## IPO7 Importin 7 in Gallus gallus

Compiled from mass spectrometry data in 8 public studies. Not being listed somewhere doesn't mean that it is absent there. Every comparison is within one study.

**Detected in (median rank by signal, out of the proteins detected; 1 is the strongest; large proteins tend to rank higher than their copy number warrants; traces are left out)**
DT40 cells; #470 of 5100 (2 studies, 230 to 710)
chondrogenic micromass culture; #610 of 5900 (1 study)
embryonic fibroblasts; #430 of 2300 (1 study)
brain; #1000 of 6300 (1 study)
midbrain; #1100 of 5800 (1 study)
liver; #1400 of 5300 (1 study)
bursa of Fabricius (Gallus gallus with Reticuloendotheliosis virus); #2000 of 5600 (1 study)

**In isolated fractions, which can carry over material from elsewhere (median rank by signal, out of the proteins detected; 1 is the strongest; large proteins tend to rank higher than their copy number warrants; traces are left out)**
DT40 cells, chromatin; #1300 of 5700 (1 study)